dusA – tRNA-dihydrouridine(20/20a) synthase in Escherichia coli

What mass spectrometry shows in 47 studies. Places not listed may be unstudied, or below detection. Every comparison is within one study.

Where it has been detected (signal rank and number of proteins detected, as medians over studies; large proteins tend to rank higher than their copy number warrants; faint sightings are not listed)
- cultured cells (Escherichia coli with Escherichia virus T7): #710 of 2700 (1 study)
- cultured cells: #920 of 1900 (40 studies, middle half 730 to 1100)
- cultured cells (Escherichia coli with Escherichia phage hildybeyeler): #1100 of 2400 (1 study)
- biofilm: #1300 of 2100 (2 studies, 1100 to 1500)
- biofilm (Proteus mirabilis with Escherichia coli): #3000 of 5300 (1 study)
- biofilm (Proteus mirabilis with Escherichia coli with Enterococcus faecalis): #3400 of 5700 (1 study)

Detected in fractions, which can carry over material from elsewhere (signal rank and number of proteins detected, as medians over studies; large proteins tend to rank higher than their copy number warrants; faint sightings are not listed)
- cultured cells, OOPS interphase: #95 of 470 (1 study)

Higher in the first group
- 90 min outgrowth vs stationary phase (0 min) — Escherichia coli K-12 cells growing in LB — 3.9x (n=2)
- evolved K4Me2 vs K4e parental strain, during mevalonate production — engineered formatotrophic Escherichia coli K4 strains carrying the mevalonate pathway plasmid — 4.3x (n=4)
- evolved K4Me2 vs K4e parental strain — engineered formatotrophic Escherichia coli K4 strains — 2.2x (n=3)

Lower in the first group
- periplasmic hGH production (Hbp signal peptide) vs empty vector — Escherichia coli W3110 Δrha cells carrying a rhamnose-inducible expression vector, grown in LB — quantified only in empty vector (n=3)
- RNase digestion vs no RNase — OOPS interphase (protein-RNA adducts) from UV-cross-linked Escherichia coli cells — 1.7x (n=4)
- sdsR deletion vs wild type — Escherichia coli K-12 MG1655 cells grown in Gutnick minimal medium and nitrogen-starved for 24 h — 1.7x (n=3)